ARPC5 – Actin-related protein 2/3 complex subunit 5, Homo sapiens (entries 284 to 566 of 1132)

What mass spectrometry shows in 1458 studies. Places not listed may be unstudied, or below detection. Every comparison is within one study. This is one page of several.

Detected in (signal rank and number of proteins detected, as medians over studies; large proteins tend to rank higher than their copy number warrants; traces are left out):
Burkitt lymphoma tumor  #720 of 4900 (1 study)
AC16 cells  #830 of 6500 (2 studies, 450 to 1200)
endometrial stromal cells  #370 of 1300 (1 study)
GSC456 glioblastoma stem cells  #870 of 7000 (1 study)
exocrine pancreas  #790 of 5800 (2 studies, 530 to 1100)
cytotrophoblast progenitor cells  #560 of 2900 (1 study)
testicular peritubular cells  #530 of 2600 (2 studies, 370 to 690)
bronchial epithelial cells  #640 of 3700 (3 studies, 580 to 860)
trophoblast stem cells  #760 of 5200 (2 studies, 640 to 880)
MAST109 cells  #980 of 8700 (1 study)
KG-1a cells  #820 of 6000 (1 study)
breast tumor  #640 of 3700 (8 studies, middle half 350 to 980)
Flp-In 293 cells  #930 of 7700 (1 study)
saliva  #300 of 790 (7 studies, 170 to 420)
SET-2 cells  #820 of 5900 (1 study)
iPSC-derived retinal pigment epithelium  #930 of 7600 (1 study)
differentiated neurons  #610 of 3200 (1 study)
NT2 cells  #840 of 6100 (2 studies, 780 to 900)
motor cortex  #590 of 3000 (1 study)
ocular surface  #430 of 1600 (1 study)
ARPE-19 cells  #880 of 6600 (2 studies, 290 to 1500)
bronchial epithelial cells (Homo sapiens with Severe acute respiratory syndrome coronavirus 2)  #800 of 5400 (1 study)
liver spheroids  #840 of 5900 (1 study)
bronchial epithelial cells (Homo sapiens with Severe acute respiratory syndrome-related coronavirus)  #800 of 5400 (1 study)
PC-3 cells  #870 of 6400 (9 studies, middle half 690 to 1100)
RMG-1 cells  #550 of 2500 (1 study)
pancreatic tumor epithelium  #620 of 3200 (1 study)
skull  #710 of 4200 (2 studies, 610 to 820)
JJN-3 cells  #1000 of 8400 (1 study)
HL-60 cells  #810 of 5400 (5 studies, 360 to 2900)
glomeruli  #440 of 1600 (3 studies, 440 to 960)
SKOV3-IP1 cells  #880 of 6300 (1 study)
iPSC-derived midbrain progenitor cells  #910 of 6700 (1 study)
AsPC-1 cells  #700 of 4000 (3 studies, 530 to 1000)
LGG275 astrocytoma cells  #810 of 5300 (1 study)
sonicate fluid  #480 of 1900 (2 studies, 290 to 680)
HFF-1 cells (Homo sapiens with Monkeypox virus)  #620 of 3000 (1 study)
SUM159PT cells  #840 of 5600 (5 studies, 260 to 1300)
cortical plate  #570 of 2600 (1 study)
astrocytes  #710 of 4000 (3 studies, 220 to 890)
PEER cells  #660 of 3400 (1 study)
giant cell tumor of bone cells  #950 of 7000 (1 study)
HEL92.1.7 cells  #860 of 5800 (1 study)
CuFi-5 cells  #690 of 3700 (1 study)
thrombus  #550 of 2300 (1 study)
iPSC-derived myoblasts  #860 of 5700 (1 study)
Kasumi-1 cells  #760 of 4500 (3 studies, 450 to 900)
H1975 cells  #620 of 3000 (1 study)
neurons  #870 of 5800 (1 study)
hippocampal graft (Homo sapiens with Mus musculus)  #1000 of 7600 (1 study)
telencephalic organoids  #880 of 5900 (1 study)
amniotic fluid cells  #600 of 2700 (1 study)
dermal interstitial fluid  #420 of 1300 (1 study)
HT-29 cells  #980 of 7100 (6 studies, 470 to 1600)
KARPAS-45 cells  #670 of 3400 (1 study)
foreskin fibroblasts  #630 of 3000 (3 studies, 300 to 1100)
myotubes  #580 of 2500 (3 studies, 440 to 1100)
double-positive cells  #890 of 5800 (1 study)
glomerulus  #500 of 1800 (5 studies, 230 to 1200)
MUTZ-3 cells  #760 of 4200 (1 study)
skin  #690 of 3400 (10 studies, middle half 380 to 940)
DAOY cells  #910 of 5900 (2 studies, 690 to 1100)
BEAS-2B cells  #590 of 2500 (3 studies, 270 to 610)
bronchoalveolar lavage fluid  #520 of 1900 (4 studies, 430 to 780)
HUVEC-CS cells  #910 of 5900 (1 study)
P12-ICHIKAWA cells  #680 of 3300 (1 study)
astrocytes (Homo sapiens with Human immunodeficiency virus 1 with Severe acute respiratory syndrome coronavirus 2)  #880 of 5600 (1 study)
SK-MEL-28 cells  #990 of 7000 (2 studies, 970 to 1000)
induced hepatocytes  #910 of 5900 (1 study)
SW480 cells  #980 of 6700 (8 studies, middle half 710 to 1500)
glioblastoma cells  #950 of 6400 (5 studies, 460 to 2100)
iPSC-derived endothelial cells  #980 of 6700 (1 study)
Hs 766T cells  #590 of 2400 (2 studies, 580 to 600)
intestine  #580 of 2400 (2 studies, 450 to 720)
HFFF-TERT fibroblasts (Homo sapiens with Vaccinia virus)  #1000 of 6900 (2 studies, 870 to 1100)
spleen  #680 of 3200 (1 study)
A549 cells (Homo sapiens with Severe acute respiratory syndrome coronavirus 2)  #770 of 4100 (4 studies, 590 to 890)
Caki-2 cells  #550 of 2100 (2 studies, 420 to 680)
SUP-T1 cells  #630 of 2700 (2 studies, 570 to 690)
SGBS preadipocytes  #620 of 2600 (1 study)
organotypic epidermis  #990 of 6700 (1 study)
NB1 cells  #1100 of 8300 (2 studies, 310 to 1900)
patient-derived glioblastoma cells  #780 of 4100 (1 study)
ReN-derived astrocytes  #590 of 2300 (1 study)
HFFF-TERT fibroblasts  #1000 of 6900 (2 studies, 940 to 1100)
medulloblastoma  #1100 of 7700 (2 studies, 700 to 1500)
buccal epithelial cells  #260 of 440 (1 study)
subcutaneous adipose tissue  #680 of 3100 (4 studies, 490 to 890)
mural thrombus  #510 of 1700 (1 study)
kidney organoids  #760 of 3800 (2 studies, 520 to 1000)
Calu-3 cells  #1100 of 7400 (2 studies, 520 to 1600)
NCI-H1650 cells  #720 of 3300 (1 study)
fibroblasts (Homo sapiens with Murine respirovirus)  #1100 of 7300 (1 study)
HPAC cells  #610 of 2400 (3 studies, 560 to 1600)
BT-549 cells  #950 of 5900 (4 studies, 420 to 1600)
anterior lens capsule  #920 of 5500 (1 study)
DLD-1 cells  #810 of 4200 (8 studies, middle half 660 to 1000)
ME-1 cells  #950 of 5800 (1 study)
gastric cancer cell lines  #1100 of 7500 (1 study)
Capan-2 cells  #620 of 2400 (3 studies, 560 to 940)
HFF-1 cells (Homo sapiens with Human betaherpesvirus 5)  #900 of 5100 (1 study)
brainstem organoids  #690 of 3000 (1 study)
germinal vesicle oocytes  #980 of 6000 (1 study)
HBEC3-KT cells  #860 of 4600 (1 study)
CD34+ bone marrow cells  #810 of 4100 (1 study)
carotid atherosclerotic plaque  #700 of 3000 (2 studies, 500 to 890)
RC-K8 cells  #1100 of 7800 (1 study)
Calu-3 cells (Homo sapiens with Severe acute respiratory syndrome coronavirus 2)  #1100 of 7400 (4 studies, 530 to 1300)
blood  #740 of 3400 (1 study)
brainstem  #810 of 4000 (1 study)
frontal lobe  #700 of 3000 (1 study)
epithelium overlying fibroblastic foci  #650 of 2500 (1 study)
cortex-derived Silk-Ovarioids  #310 of 580 (1 study)
NCH82 cells  #660 of 2600 (1 study)
myoblasts  #670 of 2700 (2 studies, 540 to 800)
transplanted colon organoids  #890 of 4700 (1 study)
patient-derived tumoroids  #1100 of 6600 (1 study)
kidney stone  #260 of 400 (1 study)
uterine fluid  #640 of 2400 (1 study)
nasal epithelium ALI culture (Homo sapiens with Severe acute respiratory syndrome coronavirus 2)  #850 of 4300 (1 study)
glioblastoma tumor  #730 of 3100 (1 study)
ileum  #780 of 3500 (1 study)
iPSC-derived neural cells  #1200 of 8300 (1 study)
HCA2 fibroblasts  #580 of 2000 (1 study)
SeAx cells  #770 of 3500 (1 study)
A1847 cells  #870 of 4400 (1 study)
22Rv1 cells  #980 of 5600 (6 studies, 400 to 3000)
hepatic progenitor cells  #770 of 3400 (1 study)
A549-ACE2 cells (Homo sapiens with Severe acute respiratory syndrome-related coronavirus)  #1000 of 5700 (1 study)
cardiac organoids  #960 of 5200 (2 studies, 900 to 1000)
trophectoderm-like cells  #1200 of 8600 (1 study)
podocytes  #690 of 2700 (2 studies, 650 to 730)
iPSC-derived astrocytes (Homo sapiens with JC polyomavirus)  #1200 of 7600 (1 study)
breast cell lines  #650 of 2300 (1 study)
myoblasts (Homo sapiens with Zika virus)  #770 of 3300 (1 study)
AMO-1 cells  #840 of 3900 (2 studies, 640 to 1000)
bronchoalveolar lavage fluid (Homo sapiens with Severe acute respiratory syndrome coronavirus 2)  #360 of 720 (1 study)
A549 cells  #1100 of 6300 (28 studies, middle half 670 to 1400)
oral squamous cell carcinoma tissue  #560 of 1700 (1 study)
ovary  #810 of 3600 (2 studies, 640 to 980)
prostate  #920 of 4700 (2 studies, 610 to 1200)
HT-1080 cells  #960 of 5000 (5 studies, 550 to 1600)
pancreas  #1100 of 6200 (3 studies, 600 to 1500)
SK-HEP-1 cells  #820 of 3600 (1 study)
neural progenitor cells  #1100 of 6500 (4 studies, 790 to 1300)
QBI-293 cells  #1100 of 7000 (1 study)
ovarian clear cell carcinoma cells  #1100 of 6100 (1 study)
Caki-1 cells  #720 of 2800 (2 studies, 460 to 980)
HaCaT cells  #960 of 4900 (6 studies, 690 to 1600)
differentiated SH-SY5Y cells  #500 of 1300 (1 study)
SW48 cells  #800 of 3400 (1 study)
1BR3-hTERT cells  #1200 of 7400 (1 study)
ECRF24 cells  #800 of 3300 (1 study)
epidermis  #650 of 2200 (2 studies, 460 to 850)
epidermal keratinocytes  #750 of 2900 (3 studies, 590 to 1500)
JSQ-3 cells  #790 of 3300 (1 study)
esophageal epithelium  #690 of 2500 (1 study)
amnion  #640 of 2100 (1 study)
blood plasma  #420 of 930 (2 studies, 120 to 720)
nasal epithelium ALI culture  #910 of 4300 (1 study)
medulla-derived Silk-Ovarioids  #340 of 580 (1 study)
H1299 cells  #1200 of 7300 (3 studies, 880 to 1900)
colorectal cancer organoids  #950 of 4600 (4 studies, 770 to 3100)
high-grade glioma  #820 of 3500 (2 studies, 810 to 840)
trigeminal ganglion  #670 of 2300 (1 study)
osteosarcoma cells  #1200 of 7100 (1 study)
UT-7 cells  #1100 of 5900 (1 study)
pluripotent stem cells  #1100 of 5600 (1 study)
BT-474 cells  #1100 of 5800 (4 studies, 580 to 2500)
placental villi (Homo sapiens with Zika virus)  #800 of 3200 (1 study)
dermis  #600 of 1800 (2 studies, 490 to 710)
SNU-475 cells  #460 of 1000 (1 study)
skeletal muscle myotubes  #830 of 3400 (2 studies, 570 to 1100)
placental villi  #810 of 3200 (1 study)
keratinocytes  #910 of 4100 (6 studies, 280 to 1600)
MIA PaCa-2 cells  #1000 of 5100 (13 studies, middle half 930 to 1100)
granulosa cells  #910 of 4000 (4 studies, 300 to 1300)
N/TERT keratinocytes  #980 of 4700 (1 study)
primary hepatocytes  #1000 of 4900 (3 studies, 800 to 1200)
cerebral organoids  #1100 of 5400 (9 studies, middle half 1000 to 1700)
Ishikawa cells  #1100 of 5400 (2 studies, 900 to 1200)
MelJuSo cells  #1000 of 5000 (2 studies, 710 to 1400)
neuroblastoma cells  #710 of 2300 (2 studies, 370 to 1000)
iPSC-derived astrocytes  #1200 of 6800 (4 studies, 450 to 4200)
colon submucosa/wall  #810 of 3000 (1 study)
Ramos cells  #990 of 4500 (5 studies, 520 to 1600)
cartilage chondrocytes  #820 of 3100 (1 study)
liver  #1000 of 4700 (19 studies, middle half 820 to 1200)
MDA-MB-231 cells  #990 of 4500 (37 studies, middle half 680 to 1200)
GP2d cells  #1200 of 6200 (1 study)
Huh1 cells  #1100 of 5900 (2 studies, 820 to 1500)
hCMEC/D3 cells  #1100 of 5500 (2 studies)
intermediate monocytes  #960 of 4100 (1 study)
A375R cells  #1100 of 5600 (1 study)
A549 cells (Homo sapiens with Influenza A virus)  #1300 of 7100 (4 studies, 860 to 1600)
gingiva  #570 of 1400 (1 study)
A549-ACE2 cells (Homo sapiens with Severe acute respiratory syndrome coronavirus 2)  #1100 of 5700 (3 studies, 1000 to 1400)
LS180 cells  #1600 of 11000 (1 study)
HEK293 Flp-In cells  #1400 of 8400 (1 study)
MCF-7 cells  #1000 of 4600 (32 studies, middle half 780 to 1300)
epidermis of skin equivalent  #920 of 3700 (1 study)
ovarian carcinoma  #1000 of 4400 (1 study)
A549-ACE2 cells  #1200 of 5700 (3 studies, 1200 to 1400)
inner annulus fibrosus  #480 of 970 (1 study)
A375 cells  #1200 of 5800 (15 studies, middle half 740 to 1700)
CFPAC-1 cells  #720 of 2200 (2 studies, 630 to 810)
retinal pigment epithelium  #1300 of 7100 (1 study)
2-cell embryo  #1200 of 6100 (1 study)
A549 cells (Homo sapiens with Influenza B virus)  #1100 of 5300 (1 study)
THP-1 macrophages (Homo sapiens with Vaccinia virus)  #1300 of 7200 (1 study)
brown adipocytes  #860 of 3100 (1 study)
nasal secretions  #580 of 1400 (1 study)
neural stem cells  #1400 of 8400 (2 studies, 620 to 2200)
bile duct  #1100 of 4600 (1 study)
Huh7 cells (Homo sapiens with Severe acute respiratory syndrome coronavirus 2)  #1200 of 5900 (2 studies, 960 to 1400)
Caco-2 cells (Homo sapiens with Severe acute respiratory syndrome coronavirus 2)  #1100 of 5100 (4 studies, 730 to 1700)
alveoli  #590 of 1400 (1 study)
MDA-MB-436 cells  #640 of 1600 (1 study)
lymph node  #710 of 2000 (1 study)
BT40 cells  #1100 of 4600 (1 study)
EBC-1 cells  #1100 of 5000 (2 studies, 950 to 1300)
LN-229 cells  #850 of 2900 (1 study)
paraganglioma  #930 of 3500 (1 study)
RD cells  #1400 of 7700 (2 studies, 330 to 2500)
SK-BR-3 cells  #1200 of 5600 (3 studies, 560 to 1800)
T-ALL cells  #1100 of 4800 (2 studies, 780 to 1400)
alveolar type 2 epithelial cells  #810 of 2600 (1 study)
distal colon  #630 of 1600 (1 study)
cardiac microtissue  #920 of 3300 (1 study)
SUIT-2 cells  #770 of 2300 (2 studies, 690 to 850)
ascending colon  #770 of 2300 (1 study)
NALM-6 cells  #1500 of 8100 (1 study)
colon organoids  #940 of 3300 (3 studies, 320 to 2000)
luminal progenitor cells  #1200 of 5800 (1 study)
proximal colon  #640 of 1600 (1 study)
T24 cells  #1100 of 4400 (4 studies, 8 to 2100)
Hs 578T cells  #1200 of 5600 (2 studies, 850 to 1600)
dentate gyrus  #1100 of 4900 (1 study)
terminal ileum  #630 of 1500 (1 study)
OECM-1 cells  #1300 of 6700 (1 study)
mammary epithelial and breast cancer cell lines  #1100 of 4300 (1 study)
RPMI-8226 cells  #1100 of 4900 (3 studies, 720 to 1500)
pancreatic cancer cells  #1400 of 7000 (2 studies, 1200 to 1500)
H460 cells  #1100 of 4800 (2 studies, 1100 to 1200)
BeWo b30 cells  #1000 of 4000 (1 study)
NLF cells  #980 of 3600 (1 study)
UMRC-2 cells  #800 of 2400 (1 study)
NCI-H1975 cells  #1200 of 5500 (2 studies, 650 to 1800)
bladder cancer cell lines  #1100 of 4900 (1 study)
dental pulp  #490 of 870 (1 study)
tumor  #1300 of 6200 (1 study)
JeKo-1 cells  #1200 of 5500 (1 study)
HEK293 cells  #1300 of 6000 (47 studies, middle half 1000 to 1900)
K029A cells  #1300 of 6600 (1 study)
HPB-ALL cells  #940 of 3200 (1 study)
LNCaP AI cells  #1400 of 6700 (1 study)
chorionic villus  #430 of 680 (1 study)
HCC1937 cells  #1100 of 4100 (1 study)
Caco-2 cells  #1200 of 4900 (6 studies, 490 to 2400)
Patu-T cells  #870 of 2800 (1 study)
LN-18 cells  #790 of 2300 (1 study)
pleura  #1200 of 5500 (1 study)
HSC-6 cells  #950 of 3200 (1 study)
Huh7 xenograft tumor (Homo sapiens with Mus musculus)  #1100 of 4400 (1 study)
cerebellum  #960 of 3300 (2 studies, 900 to 1000)
LS174T cells  #1200 of 4700 (2 studies, 820 to 1500)
KBM-7 cells  #1500 of 7500 (1 study)
substantia nigra  #1200 of 4800 (3 studies, 820 to 2200)
LM3 cells  #1200 of 5300 (1 study)
adrenal gland  #1300 of 6300 (3 studies, 700 to 2800)
HK-2 cells (Homo sapiens with Severe acute respiratory syndrome coronavirus 2)  #1100 of 4300 (1 study)
valve interstitial cells  #1500 of 7600 (1 study)
TEX cells  #1400 of 6800 (1 study)
outer annulus fibrosus  #660 of 1500 (1 study)
SiHa cells (Homo sapiens with Human papillomavirus type 16)  #1100 of 3900 (1 study)
kidney cortex  #960 of 3100 (3 studies, 81 to 1700)
visceral adipose tissue  #820 of 2300 (3 studies, 800 to 1200)
A549-hACE2 cells  #1400 of 6700 (1 study)
Huh7 cells  #1500 of 7200 (11 studies, middle half 980 to 1700)
wound fluid  #480 of 750 (1 study)
A549-hACE2 cells (Homo sapiens with Severe acute respiratory syndrome coronavirus 2)  #1400 of 6700 (1 study)
breast  #890 of 2600 (5 studies, 490 to 1600)
iPSC-derived neurons  #1400 of 6600 (5 studies, 810 to 1700)